## fabG4, 3-oxoacyl-[acyl-carrier-protein] reductase [NADH], Mycobacterium tuberculosis [I6Y778]

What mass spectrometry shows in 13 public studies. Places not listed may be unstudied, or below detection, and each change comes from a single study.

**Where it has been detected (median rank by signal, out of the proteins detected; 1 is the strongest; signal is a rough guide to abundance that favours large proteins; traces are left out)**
• cultured cells: no. 37 of 2000 (11 studies, middle half 24 to 63)

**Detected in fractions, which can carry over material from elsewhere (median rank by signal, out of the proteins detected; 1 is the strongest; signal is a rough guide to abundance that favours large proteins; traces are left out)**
• cultured cells, inner membrane domain: no. 22 of 570 (1 study)
• cultured cells, culture medium: no. 73 of 760 (2 studies, 19 to 130)

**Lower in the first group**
• acid stress pH 4.5 vs pH 6.5 — culture filtrate of Mycobacterium tuberculosis clinical isolate S169 cultures — 10-fold (n=3)